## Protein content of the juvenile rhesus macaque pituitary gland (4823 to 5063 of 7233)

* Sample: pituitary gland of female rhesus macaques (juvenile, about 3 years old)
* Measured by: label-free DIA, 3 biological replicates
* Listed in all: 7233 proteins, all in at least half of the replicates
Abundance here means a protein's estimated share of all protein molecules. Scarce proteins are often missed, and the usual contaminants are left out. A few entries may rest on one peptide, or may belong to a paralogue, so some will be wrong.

| gene or accession | protein | share (ppm) | detected in |
| --- | --- | --- | --- |
| A0A1D5QNV5 |  | 6.4 | 3/3 |
| FMO2 | Flavin-containing monooxygenase | 6.4 | 3/3 |
| RSF1 | Remodeling and spacing factor 1 | 6.4 | 3/3 |
| EGK_00544 | KIAA0319 like | 6.4 | 3/3 |
| CCDC124 | Coiled-coil domain containing 124 | 6.4 | 3/3 |
| C7orf55 | Protein FMC1 homolog | 6.4 | 3/3 |
| EGK_16371 | OTU deubiquitinase with linear linkage specificity | 6.4 | 3/3 |
| SUMF1 | Sulfatase modifying factor 1 | 6.4 | 3/3 |
| MBLAC1 | Metallo-beta-lactamase domain-containing protein 1 | 6.4 | 3/3 |
| CDH4 | Cadherin-4 | 6.4 | 3/3 |
| TMEM41B | Transmembrane protein 41B | 6.4 | 2/3 |
| F7DKI5 |  | 6.4 | 3/3 |
| A0A0H4LFP0 | Immunglobulin light chain variable region | 6.4 | 3/3 |
| EGK_16596 | Ceramide transfer protein | 6.4 | 3/3 |
| EIF2D | Eukaryotic translation initiation factor 2D | 6.3 | 3/3 |
| EGK_10250 | Peptidoglycan recognition protein 2 | 6.3 | 3/3 |
| EGK_09503 | Proteasome assembly chaperone 2 | 6.3 | 3/3 |
| EGK_12249 | NCBP2 antisense 2 (head to head) | 6.3 | 3/3 |
| KLC3 | Kinesin light chain | 6.3 | 3/3 |
| SNAP23 | Synaptosomal-associated protein | 6.3 | 3/3 |
| CTSV | Cathepsin V | 6.3 | 3/3 |
| FBXL16 | F-box/LRR-repeat protein 16 | 6.3 | 3/3 |
| LOC709988 | Cyclin dependent kinase inhibitor 2B | 6.3 | 3/3 |
| A0A1D5R3S2 |  | 6.3 | 2/3 |
| SCIN | Scinderin | 6.3 | 3/3 |
| PPP2R5A | Serine/threonine-protein phosphatase 2A 56 kDa regulatory subunit | 6.3 | 3/3 |
| TAF7 | Transcription initiation factor TFIID subunit 7 | 6.3 | 3/3 |
| SLC30A1 | Uncharacterized protein | 6.3 | 3/3 |
| GBP6 | Guanylate binding protein family member 6 | 6.3 | 3/3 |
| A0A1D5RBT1 | Chromosome 15 open reading frame 48 | 6.3 | 3/3 |
| EGK_06710 | PHD-type domain-containing protein | 6.3 | 3/3 |
| HECTD1 | E3 ubiquitin-protein ligase | 6.3 | 3/3 |
| EXPH5 | Exophilin 5 | 6.3 | 3/3 |
| TIMMDC1 | Complex I assembly factor TIMMDC1, mitochondrial | 6.3 | 3/3 |
| LRRFIP2 | Leucine-rich repeat flightless-interacting protein 2 | 6.3 | 3/3 |
| DHRS11 | Dehydrogenase/reductase SDR family member 11 | 6.3 | 3/3 |
| PTPRS | Receptor-type tyrosine-protein phosphatase S | 6.3 | 3/3 |
| CNOT3 | CCR4-NOT transcription complex subunit 3 | 6.3 | 3/3 |
| F6VAQ6 |  | 6.3 | 3/3 |
| CANT1 | Soluble calcium-activated nucleotidase 1 | 6.3 | 3/3 |
| EGK_02503 | Lipid-binding serum glycoprotein N-terminal domain-containing protein | 6.3 | 3/3 |
| F7GAS4 |  | 6.3 | 3/3 |
| F6V3X4 |  | 6.3 | 3/3 |
| SHROOM2 | Shroom family member 2 | 6.3 | 3/3 |
| EGK_11415 | Phosphatidate cytidylyltransferase, mitochondrial | 6.3 | 3/3 |
| EGK_12206 | LIM zinc-binding domain-containing protein | 6.3 | 3/3 |
| A0A1D5REI8 |  | 6.3 | 3/3 |
| EGK_00991 | UDP-N-acetylglucosamine transferase subunit ALG14 | 6.3 | 3/3 |
| CYSTM1 | Cysteine-rich and transmembrane domain-containing protein 1 | 6.3 | 3/3 |
| A0A1D5QII9 |  | 6.3 | 3/3 |
| TUT4 | RNA uridylyltransferase | 6.3 | 3/3 |
| CD14 | Monocyte differentiation antigen CD14 | 6.3 | 3/3 |
| FAM151B | Family with sequence similarity 151 member B | 6.2 | 3/3 |
| NFS1 | Cysteine desulfurase | 6.2 | 3/3 |
| EGK_11687 | Elongator complex protein 6 | 6.2 | 3/3 |
| DOCK9 | Dedicator of cytokinesis 9 | 6.2 | 3/3 |
| OSBPL9 | Oxysterol-binding protein | 6.2 | 3/3 |
| A0A1D5QTV7 |  | 6.2 | 3/3 |
| PHKA1 | Phosphorylase b kinase regulatory subunit | 6.2 | 3/3 |
| WARS2 | Tryptophan--tRNA ligase, mitochondrial | 6.2 | 3/3 |
| A0A1D5Q7L0 |  | 6.2 | 3/3 |
| NARS2 | Asparaginyl-tRNA synthetase | 6.2 | 3/3 |
| CDC16 | Cell division cycle 16 | 6.2 | 3/3 |
| F6S139 |  | 6.2 | 3/3 |
| TBCE | Tubulin-specific chaperone E | 6.2 | 3/3 |
| RXRA | Retinoic acid receptor RXR | 6.2 | 3/3 |
| MRPS9 | Small ribosomal subunit protein uS9m | 6.2 | 3/3 |
| RAVER2 | Ribonucleoprotein PTB-binding 1 | 6.2 | 3/3 |
| F6QED1 |  | 6.2 | 3/3 |
| MRPS25 | Small ribosomal subunit protein mS25 | 6.2 | 3/3 |
| MAPK14 | Mitogen-activated protein kinase 14 | 6.2 | 3/3 |
| CNOT2 | CCR4-NOT transcription complex subunit 2 | 6.2 | 3/3 |
| P2RX7 | P2X purinoceptor | 6.2 | 3/3 |
| ZNF638 | Zinc finger protein 638 | 6.2 | 3/3 |
| C2 | Complement C2 | 6.2 | 3/3 |
| RLTPR | Leucine-rich repeat-containing protein 16C | 6.2 | 3/3 |
| COMMD9 | COMM domain containing 9 | 6.2 | 3/3 |
| DDX41 | Probable ATP-dependent RNA helicase DDX41 | 6.2 | 3/3 |
| COMMD5 | COMM domain-containing protein 5 | 6.2 | 3/3 |
| MB21D2 | Nucleotidyltransferase MB21D2 | 6.2 | 3/3 |
| ST3GAL4 | CMP-N-acetylneuraminate-beta-galactosamide-alpha-2,3-sialyltransferase 4 | 6.2 | 3/3 |
| PJA2 | RING-type E3 ubiquitin transferase | 6.2 | 3/3 |
| ABHD14A | Protein ABHD14A | 6.2 | 3/3 |
| ERMP1 | Endoplasmic reticulum metallopeptidase 1 | 6.2 | 3/3 |
| C5 | Complement C5 | 6.2 | 3/3 |
| SV2B | Synaptic vesicle glycoprotein 2B | 6.2 | 3/3 |
| TRIP4 | Activating signal cointegrator 1 | 6.2 | 3/3 |
| PWP1 | Periodic tryptophan protein 1 homolog | 6.2 | 3/3 |
| RAB23 | Ras-related protein Rab-23 | 6.1 | 3/3 |
| LIMK2 | E3 ubiquitin-protein ligase RNF | 6.1 | 3/3 |
| OSCP1 | Organic solute carrier partner 1 | 6.1 | 3/3 |
| AGFG2 | ArfGAP with FG repeats 2 | 6.1 | 3/3 |
| VRK3 | Serine/threonine-protein kinase VRK3 | 6.1 | 3/3 |
| AURKAIP1 | Small ribosomal subunit protein mS38 | 6.1 | 3/3 |
| EGK_07678 | DENN domain-containing protein 4C | 6.1 | 3/3 |
| A0A1D5QY74 |  | 6.1 | 3/3 |
| PRRC2A | Protein PRRC2A | 6.1 | 3/3 |
| TBK1 | Serine/threonine-protein kinase TBK1 | 6.1 | 3/3 |
| F6U6C6 |  | 6.1 | 3/3 |
| TTC4 | Tetratricopeptide repeat domain 4 | 6.1 | 3/3 |
| F6VDM0 |  | 6.1 | 3/3 |
| CBFB | Core-binding factor subunit beta | 6.1 | 3/3 |
| CGN | Cingulin | 6.1 | 3/3 |
| RUNDC1 | RUN domain-containing protein 1 | 6.1 | 3/3 |
| A0A1D5QXW7 |  | 6.1 | 3/3 |
| TKTL2 | transketolase | 6.1 | 2/3 |
| A0A1D5RII2 |  | 6.1 | 3/3 |
| A0A1D5Q9E7 |  | 6.1 | 3/3 |
| MRPL50 | Large ribosomal subunit protein mL50 | 6.1 | 3/3 |
| EGK_02846 | Ig-like domain-containing protein | 6.1 | 3/3 |
| A0A1D5R9R3 |  | 6.1 | 3/3 |
| F6WN61 |  | 6.1 | 2/3 |
| F6V343 |  | 6.1 | 3/3 |
| IRS2 | Insulin receptor substrate 2 | 6.1 | 3/3 |
| UBE2H | Ubiquitin-conjugating enzyme E2 H | 6.1 | 3/3 |
| F6U213 |  | 6.1 | 3/3 |
| WDR70 | WD repeat-containing protein 70 | 6.1 | 3/3 |
| MAPK8IP2 | C-Jun-amino-terminal kinase-interacting protein 2 isoform 1 | 6.1 | 3/3 |
| CEP170B | Centrosomal protein 170B | 6.1 | 3/3 |
| EXOSC5 | Exosome complex component RRP46 | 6.1 | 3/3 |
| THADA | tRNA (32-2'-O)-methyltransferase regulator THADA | 6.1 | 3/3 |
| F7DGV0 |  | 6.1 | 3/3 |
| TSC2 | Tuberin | 6.1 | 3/3 |
| SORT1 | Sortilin | 6.1 | 3/3 |
| PEX5 | Peroxisomal targeting signal 1 receptor | 6.1 | 3/3 |
| A0A1D5Q9K2 |  | 6.1 | 3/3 |
| PIGR | Polymeric immunoglobulin receptor | 6.1 | 3/3 |
| RBM15B | Putative RNA-binding protein 15B | 6.1 | 3/3 |
| BCO1 | Beta-carotene oxygenase 1 | 6.1 | 3/3 |
| MORC2 | MORC family CW-type zinc finger 2 | 6.1 | 3/3 |
| SNX30 | Sorting nexin-30 | 6.1 | 3/3 |
| F7AKV2 |  | 6.1 | 3/3 |
| F7H1V7 |  | 6.1 | 3/3 |
| F7EFW1 | Ectonucleoside triphosphate diphosphohydrolase 1 | 6 | 3/3 |
| RABGEF1 | Rab5 GDP/GTP exchange factor | 6 | 3/3 |
| SLC15A4 | Solute carrier family 15 member 4 | 6 | 3/3 |
| EMB | Embigin | 6 | 3/3 |
| DACH1 | Dachshund family transcription factor 1 | 6 | 3/3 |
| F7G9T2 |  | 6 | 3/3 |
| TOP3B | DNA topoisomerase | 6 | 3/3 |
| KIF16B | Kinesin family member 16B | 6 | 3/3 |
| CMC1 | COX assembly mitochondrial protein | 6 | 3/3 |
| DHX57 | Putative ATP-dependent RNA helicase DHX57 | 6 | 3/3 |
| EGK_05436 | Exocyst complex component | 6 | 3/3 |
| CAMLG | Guided entry of tail-anchored proteins factor | 6 | 3/3 |
| FAM107A | Actin-associated protein FAM107A | 6 | 3/3 |
| LYAR | Cell growth-regulating nucleolar protein | 6 | 3/3 |
| GPATCH11 | G patch domain-containing protein 11 | 6 | 3/3 |
| LGI3 | Leucine rich repeat LGI family member 3 | 6 | 2/3 |
| A0A1D5QNS7 |  | 6 | 3/3 |
| EGK_09122 | Fatty acid synthase | 6 | 3/3 |
| ACACA | Acetyl-CoA carboxylase 1 | 6 | 3/3 |
| STK25 | non-specific serine/threonine protein kinase | 6 | 3/3 |
| A0A1D5QFZ0 |  | 6 | 3/3 |
| ARL6IP6 | ADP-ribosylation factor-like protein 6-interacting protein 6 | 6 | 3/3 |
| A0A1D5Q4H9 |  | 6 | 3/3 |
| EGK_18995 | Armadillo repeat-containing protein 1 | 6 | 3/3 |
| A0A1D5RC87 | TXLNGX | 6 | 3/3 |
| AKT1 | RAC-alpha serine/threonine-protein kinase | 6 | 3/3 |
| MTM1 | Myotubularin | 6 | 3/3 |
| MRPS22 | Mitochondrial ribosomal protein S22 | 6 | 3/3 |
| EGK_12814 | Copine-2 | 6 | 3/3 |
| GPRASP2 | G-protein coupled receptor-associated sorting protein 2 | 6 | 3/3 |
| MRPL47 | Large ribosomal subunit protein uL29m | 6 | 3/3 |
| SLC2A3 | Solute carrier family 2, facilitated glucose transporter member 3 | 6 | 3/3 |
| BET1 | BET1 homolog | 6 | 2/3 |
| G7N6S5 |  | 6 | 3/3 |
| ITGB5 | Integrin beta | 6 | 3/3 |
| EGK_02794 | Armadillo repeat protein deleted in velo-cardio-facial syndrome | 6 | 3/3 |
| C1S | Complement C1s subcomponent | 6 | 3/3 |
| RALB | small monomeric GTPase | 6 | 3/3 |
| WAC | WW domain-containing adapter protein with coiled-coil | 6 | 3/3 |
| LRRC1 | Leucine-rich repeat-containing protein 1 | 6 | 3/3 |
| LOC722485 | Aldo-keto reductase family 1 member C8 | 6 | 3/3 |
| A0A1D5Q3B4 |  | 5.9 | 3/3 |
| RAI14 | Retinoic acid induced 14 | 5.9 | 3/3 |
| ST7 | Suppression of tumorigenicity 7 | 5.9 | 3/3 |
| ABCD1 | ATP binding cassette subfamily D member 1 | 5.9 | 3/3 |
| LACTB2 | Endoribonuclease LACTB2 | 5.9 | 3/3 |
| NOL9 | Polynucleotide 5'-hydroxyl-kinase NOL9 | 5.9 | 3/3 |
| USP16 | Ubiquitin carboxyl-terminal hydrolase 16 | 5.9 | 3/3 |
| DPF2 | Zinc finger protein ubi-d4 | 5.9 | 3/3 |
| RIT1 | small monomeric GTPase | 5.9 | 3/3 |
| SDC4 | Syndecan | 5.9 | 3/3 |
| HS3ST1 | Sulfotransferase | 5.9 | 3/3 |
| TUBGCP3 | Gamma-tubulin complex component 3 | 5.9 | 3/3 |
| ANXA3 | Annexin | 5.9 | 3/3 |
| DDX39A | RNA helicase | 5.9 | 3/3 |
| STEAP2 | Metalloreductase STEAP2 isoform a | 5.9 | 3/3 |
| LAMA5 | Laminin subunit alpha-5 | 5.9 | 3/3 |
| EGK_06841 | Caspase-1 | 5.9 | 3/3 |
| ARHGEF12 | Rho guanine nucleotide exchange factor 12 | 5.9 | 3/3 |
| KANK3 | KN motif and ankyrin repeat domains 3 | 5.9 | 3/3 |
| A0A1D5RG25 |  | 5.9 | 3/3 |
| A0A1D5Q547 |  | 5.9 | 3/3 |
| EXOC6 | Exocyst complex component | 5.9 | 3/3 |
| ACSS2 | Acetyl-coenzyme A synthetase, cytoplasmic | 5.9 | 3/3 |
| B3GNT2 | Hexosyltransferase | 5.9 | 3/3 |
| TAF6 | Transcription initiation factor TFIID subunit 6 | 5.9 | 3/3 |
| MINDY1 | Ubiquitin carboxyl-terminal hydrolase | 5.9 | 3/3 |
| A0A1D5Q6I5 |  | 5.9 | 3/3 |
| FKBP15 | peptidylprolyl isomerase | 5.9 | 3/3 |
| ZCCHC8 | Zinc finger CCHC domain-containing protein 8 | 5.9 | 3/3 |
| TRAPPC8 | Trafficking protein particle complex subunit 8 | 5.9 | 3/3 |
| EGK_04237 | non-specific serine/threonine protein kinase | 5.9 | 3/3 |
| FBLN5 | Fibulin-5 | 5.9 | 3/3 |
| NGFR | Tumor necrosis factor receptor superfamily member 16 | 5.9 | 3/3 |
| GALNT7 | Polypeptide N-acetylgalactosaminyltransferase | 5.9 | 3/3 |
| XYLT1 | Xylosyltransferase 1 | 5.9 | 3/3 |
| GTPBP10 | GTP-binding protein 10 | 5.9 | 3/3 |
| EGK_18355 | Papilin | 5.9 | 3/3 |
| SLC7A4 | Cationic amino acid transporter 4 | 5.9 | 3/3 |
| ANK1 | Ankyrin-1 | 5.9 | 3/3 |
| A0A1D5QKY0 |  | 5.9 | 3/3 |
| NHLRC3 | NHL repeat-containing protein 3 | 5.9 | 3/3 |
| WDR12 | Ribosome biogenesis protein WDR12 | 5.9 | 3/3 |
| HDHD3 | Haloacid dehalogenase-like hydrolase domain-containing protein 3 | 5.8 | 3/3 |
| CNOT11 | CCR4-NOT transcription complex subunit 11 | 5.8 | 3/3 |
| EGK_06692 | Microtubule associated protein 6 | 5.8 | 3/3 |
| MAP6 | Microtubule-associated protein 6 isoform 2 | 5.8 | 3/3 |
| A0A1D5R7Q3 |  | 5.8 | 3/3 |
| UXT | Protein UXT | 5.8 | 3/3 |
| ACAD10 | Acyl-CoA dehydrogenase family member 10 isoform b | 5.8 | 3/3 |
| INTS11 | Integrator complex subunit 11 | 5.8 | 3/3 |
| DNASE1 | Deoxyribonuclease | 5.8 | 3/3 |
| A0A1D5Q8S1 |  | 5.8 | 3/3 |
| EGK_08755 | Cytochrome c oxidase assembly factor 3 | 5.8 | 3/3 |
| USP24 | Ubiquitin carboxyl-terminal hydrolase 24 | 5.8 | 3/3 |
| LOC716161 | Protein SCO2 homolog, mitochondrial | 5.8 | 3/3 |
| CNOT9 | CCR4-NOT transcription complex subunit 9 | 5.8 | 3/3 |
| EGK_17576 | Cytosolic iron-sulfur assembly component 2A | 5.8 | 3/3 |
| COMMD6 | COMM domain-containing protein 6 | 5.8 | 3/3 |
| CALCOCO2 | Calcium-binding and coiled-coil domain-containing protein 2 | 5.8 | 3/3 |
| EGK_03782 | Sulfite oxidase, mitochondrial | 5.8 | 2/3 |
| MEGF8 | Multiple epidermal growth factor-like domains protein 8 | 5.8 | 3/3 |
| A0A1D5QIR6 |  | 5.8 | 3/3 |
| NDUFA1 | NADH dehydrogenase [ubiquinone] 1 alpha subcomplex subunit 1 | 5.8 | 3/3 |
| PARS2 | Probable proline--tRNA ligase, mitochondrial | 5.8 | 3/3 |
| GPM6A | Neuronal membrane glycoprotein M6-a | 5.8 | 2/3 |
| CELF4 | CUGBP Elav-like family member 4 | 5.8 | 3/3 |
| UBE2F | Ubiquitin conjugating enzyme E2 F (putative) | 5.8 | 3/3 |